HBMP 16:0_18:1_18:2

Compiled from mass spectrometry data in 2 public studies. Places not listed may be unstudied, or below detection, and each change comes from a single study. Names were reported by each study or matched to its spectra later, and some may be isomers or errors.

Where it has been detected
- skeletal muscle (Mus musculus) — 1 study
- liver (Mus musculus) — 1 study
- liver tumor (Mus musculus) — 1 study